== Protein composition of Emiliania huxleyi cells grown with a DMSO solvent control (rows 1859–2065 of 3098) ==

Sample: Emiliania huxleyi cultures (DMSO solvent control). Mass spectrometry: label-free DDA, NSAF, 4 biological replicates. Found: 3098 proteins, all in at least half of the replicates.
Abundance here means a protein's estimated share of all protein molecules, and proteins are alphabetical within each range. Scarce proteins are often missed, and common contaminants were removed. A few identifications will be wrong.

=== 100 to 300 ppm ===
A0A0D3JKW3 (SnoaL-like domain-containing protein); ARL1 (ARL1, ARF-like GTPase); COPB1-1b (Coatomer subunit beta); CYP13 (Peptidyl-prolyl cis-trans isomerase); EMIHUDRAFT_103689 (Pmp22 peroxisomal membrane protein); EMIHUDRAFT_112218 (Uncharacterized protein); EMIHUDRAFT_112318 (Uncharacterized protein); EMIHUDRAFT_113868 (Methyl-accepting transducer domain-containing protein); EMIHUDRAFT_115915 (K Homology domain-containing protein); EMIHUDRAFT_198643 (Bicarbonate transporter-like transmembrane domain-containing protein); EMIHUDRAFT_200188 (Uncharacterized protein); EMIHUDRAFT_201398 (Methyltransferase domain-containing protein); EMIHUDRAFT_202026 (Plastid lipid-associated protein/fibrillin conserved domain-containing protein); EMIHUDRAFT_203618 ((S)-ureidoglycine aminohydrolase cupin domain-containing protein); EMIHUDRAFT_208069 (Uncharacterized protein).
EMIHUDRAFT_211251 (Uncharacterized protein); EMIHUDRAFT_214077 (Uncharacterized protein); EMIHUDRAFT_225047 (ATP-grasp domain-containing protein); EMIHUDRAFT_231750 (Uncharacterized protein); EMIHUDRAFT_238846 (Peptidylprolyl isomerase); EMIHUDRAFT_250333 (Saposin B-type domain-containing protein); EMIHUDRAFT_251416 (Uncharacterized protein); EMIHUDRAFT_308170 (Mitochondrial carrier protein); EMIHUDRAFT_310116 (NADP-dependent oxidoreductase domain-containing protein); EMIHUDRAFT_316202 (oligopeptidase A); EMIHUDRAFT_317040 (Sm protein F); EMIHUDRAFT_349815 (Aldehyde dehydrogenase); EMIHUDRAFT_353558 (Long chain acyl-CoA synthetase); EMIHUDRAFT_357028 (Uncharacterized protein); EMIHUDRAFT_415666 (Serine/threonine-protein phosphatase).
EMIHUDRAFT_420280 (Autophagy-related protein 3); EMIHUDRAFT_421581 (phosphoribosylaminoimidazole carboxylase); EMIHUDRAFT_422045 (26S proteasome regulatory subunit RPN2 C-terminal domain-containing protein); EMIHUDRAFT_423009 (Peptidase S49 domain-containing protein); EMIHUDRAFT_423321 (COP9 signalosome complex subunit 6); EMIHUDRAFT_424259 (phosphoribosylaminoimidazole carboxylase); EMIHUDRAFT_426799 (Myosin motor domain-containing protein); EMIHUDRAFT_428168 (Translation factor GUF1 homolog, mitochondrial); EMIHUDRAFT_432263 (ABC1 atypical kinase-like domain-containing protein); EMIHUDRAFT_433456 (Superoxide dismutase); EMIHUDRAFT_434981 (Putative 3-hydroxyacyl-CoA dehydrogenase); EMIHUDRAFT_436548 (OTU domain-containing protein); EMIHUDRAFT_437298 (Myosin motor domain-containing protein); EMIHUDRAFT_439461 (Uncharacterized protein); EMIHUDRAFT_439730 (Uncharacterized protein).
EMIHUDRAFT_441722 (glutamine--tRNA ligase); EMIHUDRAFT_442718 (Anti-proliferative protein domain-containing protein); EMIHUDRAFT_444262 (SAM domain-containing protein); EMIHUDRAFT_445104 (Uncharacterized protein); EMIHUDRAFT_445511 (Phosphoribosyltransferase domain-containing protein); EMIHUDRAFT_445978 (Uncharacterized protein); EMIHUDRAFT_448185 (Callose synthase); EMIHUDRAFT_448747 (Methylenetetrahydrofolate dehydrogenase/methylenetetrahydrofolate cyclohydrolase); EMIHUDRAFT_450126 (protoporphyrinogen oxidase); EMIHUDRAFT_451959 (Nucleoside-diphosphate kinase); EMIHUDRAFT_454960 (Prefoldin subunit 3); EMIHUDRAFT_455418 (Glyceraldehyde 3-phosphate dehydrogenase); EMIHUDRAFT_457466 (non-specific serine/threonine protein kinase); EMIHUDRAFT_45796 (Methionine sulfoxide reductase); EMIHUDRAFT_462180 (Tetratricopeptide repeat domain 35).
EMIHUDRAFT_463382 (Pre-mRNA-splicing factor 38); EMIHUDRAFT_463658 (Protoporphyrinogen oxidase); EMIHUDRAFT_463669 (Transglutaminase-like domain-containing protein); EMIHUDRAFT_466998 (Mitochondrial tyrosyl-tRNA synthetase); EMIHUDRAFT_468249 (Peptidyl-prolyl cis-trans isomerase); EMIHUDRAFT_53510 (aspartate carbamoyltransferase); EMIHUDRAFT_59123 (Prefoldin subunit 6); EMIHUDRAFT_61926 (HIT domain-containing protein); EMIHUDRAFT_63336 (Protein kinase domain-containing protein); EMIHUDRAFT_65618 (Transcriptional regulatory protein); EMIHUDRAFT_71934 (RRM domain-containing protein); EMIHUDRAFT_74809 (DNA-directed RNA polymerases I, II, and III subunit RPABC5); FEN1 (Flap endonuclease 1); NAH2 (Transmembrane Na+/H+ exchanger); SEC24B (Secretory protein 24B).
VTA1A (Vps20-associated 1-like protein A).

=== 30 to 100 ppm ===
A0A0D3JNX2 (acetate--CoA ligase); AROM (Pentafunctional AroM protein); EMIHUDRAFT_101892 (Uncharacterized protein); EMIHUDRAFT_102305 (Alanyl-tRNA synthetase); EMIHUDRAFT_102838 (Gfo/Idh/MocA-like oxidoreductase N-terminal domain-containing protein); EMIHUDRAFT_105187 (Uncharacterized protein); EMIHUDRAFT_106752 (Uncharacterized protein); EMIHUDRAFT_107611 (Plastid lipid-associated protein/fibrillin conserved domain-containing protein); EMIHUDRAFT_108000 (Uncharacterized protein); EMIHUDRAFT_109098 (Uncharacterized protein); EMIHUDRAFT_114244 (Uncharacterized protein); EMIHUDRAFT_116832 (Importin N-terminal domain-containing protein); EMIHUDRAFT_119265 (DJ-1/PfpI domain-containing protein); EMIHUDRAFT_120521 (Uncharacterized protein).
EMIHUDRAFT_123833 (DNA2/NAM7 helicase helicase domain-containing protein); EMIHUDRAFT_124502 (ER membrane protein complex subunit 10); EMIHUDRAFT_197311 (Tyrosinase copper-binding domain-containing protein); EMIHUDRAFT_198218 (Glycosyl transferase family 28 C-terminal domain-containing protein); EMIHUDRAFT_200201 (EF-hand domain-containing protein); EMIHUDRAFT_206138 (Valacyclovir hydrolase); EMIHUDRAFT_208872 (Thioredoxin domain-containing protein); EMIHUDRAFT_212355 (Thioredoxin domain-containing protein); EMIHUDRAFT_215799 (Uncharacterized protein); EMIHUDRAFT_216021 (PSP proline-rich domain-containing protein); EMIHUDRAFT_216904 (Uncharacterized protein); EMIHUDRAFT_217195 (Uncharacterized protein); EMIHUDRAFT_218906 (Uncharacterized protein); EMIHUDRAFT_219461 (K Homology domain-containing protein).
EMIHUDRAFT_221073 (RNA helicase); EMIHUDRAFT_223514 (U1 small nuclear ribonucleoprotein of 70kDa N-terminal domain-containing protein); EMIHUDRAFT_225493 (Adenylate kinase isoenzyme 6 homolog); EMIHUDRAFT_228116 (GH10 domain-containing protein); EMIHUDRAFT_233069 (WW domain-containing protein); EMIHUDRAFT_233463 (MsrB domain-containing protein); EMIHUDRAFT_242709 (Uncharacterized protein); EMIHUDRAFT_249410 (Uncharacterized protein); EMIHUDRAFT_251357 (Uncharacterized protein); EMIHUDRAFT_260345 (Uncharacterized protein); EMIHUDRAFT_312703 (BTB domain-containing protein); EMIHUDRAFT_349982 (Amine oxidase domain-containing protein); EMIHUDRAFT_350414 (Uncharacterized protein); EMIHUDRAFT_358471 (Peptidase A1 domain-containing protein).
EMIHUDRAFT_358643 (NADP-dependent oxidoreductase domain-containing protein); EMIHUDRAFT_359184 (Alpha/beta hydrolase fold-3 domain-containing protein); EMIHUDRAFT_363030 (Uncharacterized protein); EMIHUDRAFT_363806 (Thioredoxin domain-containing protein); EMIHUDRAFT_364907 (Uncharacterized protein); EMIHUDRAFT_366230 (PUB domain-containing protein); EMIHUDRAFT_415073 (EIPR1-like beta-propeller domain-containing protein); EMIHUDRAFT_416064 (Uncharacterized protein); EMIHUDRAFT_416309 (SEP domain-containing protein); EMIHUDRAFT_420318 (Derlin); EMIHUDRAFT_420859 (RRM domain-containing protein); EMIHUDRAFT_421168 (Apple domain-containing protein); EMIHUDRAFT_421470 (TLC domain-containing protein); EMIHUDRAFT_421885 (Light harvesting protein).
EMIHUDRAFT_431854 (Uncharacterized protein); EMIHUDRAFT_431902 (non-specific serine/threonine protein kinase); EMIHUDRAFT_432195 (Uncharacterized protein); EMIHUDRAFT_433152 (Uncharacterized protein); EMIHUDRAFT_433277 (Uncharacterized protein); EMIHUDRAFT_434185 (Uncharacterized protein); EMIHUDRAFT_434469 (Uncharacterized protein); EMIHUDRAFT_434713 (Riboflavin kinase); EMIHUDRAFT_434852 (Flavodoxin-like domain-containing protein); EMIHUDRAFT_435764 (Uncharacterized protein); EMIHUDRAFT_437026 (Uncharacterized protein); EMIHUDRAFT_437084 (Uncharacterized protein); EMIHUDRAFT_438254 (Uncharacterized protein); EMIHUDRAFT_438294 (Myb-like domain-containing protein).
EMIHUDRAFT_438298 (Pherophorin domain-containing protein); EMIHUDRAFT_439209 (Sigma 54 modulation/S30EA ribosomal protein C-terminal domain-containing protein); EMIHUDRAFT_440724 (ARMET C-terminal domain-containing protein); EMIHUDRAFT_441448 (Homoserine kinase); EMIHUDRAFT_441511 (GCK domain-containing protein); EMIHUDRAFT_444455 (Flavodoxin-like domain-containing protein); EMIHUDRAFT_445218 (Tryptophan synthase beta chain-like PALP domain-containing protein); EMIHUDRAFT_445242 (Glycosyltransferase, family 8); EMIHUDRAFT_445330 (Nudix hydrolase domain-containing protein); EMIHUDRAFT_445439 (B12-binding domain-containing protein); EMIHUDRAFT_447372 (Uncharacterized protein); EMIHUDRAFT_447420 (Plastid lipid-associated protein/fibrillin conserved domain-containing protein); EMIHUDRAFT_448149 (Formaldehyde dehydrogenase/S-formylglutathione hydrolase); EMIHUDRAFT_449018 (Kringle domain-containing protein).
EMIHUDRAFT_449829 (SGS domain-containing protein); EMIHUDRAFT_450146 (Myosin motor domain-containing protein); EMIHUDRAFT_450509 (Glycosyltransferase family 25 protein); EMIHUDRAFT_451082 (Sugar phosphate transporter domain-containing protein); EMIHUDRAFT_451981 (Bifunctional dihydrofolate reductase-thymidylate synthase); EMIHUDRAFT_452339 (Uncharacterized protein); EMIHUDRAFT_452492 (RNA helicase); EMIHUDRAFT_453035 (FAD dependent oxidoreductase domain-containing protein); EMIHUDRAFT_453665 (ABC transporter domain-containing protein); EMIHUDRAFT_454249 (Uncharacterized protein); EMIHUDRAFT_454747 (NAD(P)-binding domain-containing protein); EMIHUDRAFT_457603 (Uncharacterized protein); EMIHUDRAFT_457692 (Uncharacterized protein); EMIHUDRAFT_458270 (Uncharacterized protein).
EMIHUDRAFT_459428 (Uncharacterized protein); EMIHUDRAFT_460002 (Uncharacterized protein); EMIHUDRAFT_461196 (Histone deacetylase interacting domain-containing protein); EMIHUDRAFT_461998 (Endonuclease/exonuclease/phosphatase domain-containing protein); EMIHUDRAFT_462815 (DNA topoisomerase type I); EMIHUDRAFT_462889 (COP9 signalosome complex subunit 2); EMIHUDRAFT_463702 (p-aminobenzoic acid synthase); EMIHUDRAFT_464301 (Golgi apparatus membrane protein TVP15); EMIHUDRAFT_464692 (Peptidase C1A papain C-terminal domain-containing protein); EMIHUDRAFT_464891 (EF-hand domain-containing protein); EMIHUDRAFT_465658 (Uncharacterized protein); EMIHUDRAFT_467330 (DHHA2 domain-containing protein); EMIHUDRAFT_467518 (Sugar phosphate transporter domain-containing protein); EMIHUDRAFT_467625 (Uncharacterized protein).
EMIHUDRAFT_468023 (FAD-binding domain-containing protein); EMIHUDRAFT_469452 (eIF3a PCI domain-containing protein); EMIHUDRAFT_469568 (NDUFA5/B13 subunit of NADH:ubiquinone oxidoreductase); EMIHUDRAFT_521922 (Phosphoenolpyruvate carboxylase); EMIHUDRAFT_61581 (Peptidylprolyl isomerase); EMIHUDRAFT_64857 (Peptidyl-prolyl cis-trans isomerase); EMIHUDRAFT_65576 (Uncharacterized protein); EMIHUDRAFT_66708 (Heat shock protein Hsp70, ER); EMIHUDRAFT_71774 (Putative ABC transporter); EMIHUDRAFT_98651 (Amino acid transporter transmembrane domain-containing protein); EMIHUDRAFT_98658 (Uncharacterized protein); GDA4 (Glutathione dehydrogenase); Lhcf37 (Light harvesting protein); NII1 (Putative nitrite reductase).
SEC23A (Protein transport protein SEC23); SEC23C (Protein transport protein SEC23); SPK1 (Putative sphingosine kinase 1); thiG (Thiazole synthase); VPS35 (Vacuolar protein sorting-associated protein 35).